**TRIM2 Tripartite motif-containing protein 5, Macaca fascicularis**

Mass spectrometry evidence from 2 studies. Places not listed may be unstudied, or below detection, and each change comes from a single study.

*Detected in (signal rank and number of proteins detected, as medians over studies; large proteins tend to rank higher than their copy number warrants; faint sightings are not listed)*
spinal cord; no. 320 of 5200 (1 study)
cerebral cortex; no. 330 of 5300 (1 study)

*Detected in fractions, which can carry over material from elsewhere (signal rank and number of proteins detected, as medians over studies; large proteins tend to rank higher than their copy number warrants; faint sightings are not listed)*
cerebral cortex, synaptosomes; no. 390 of 7900 (1 study)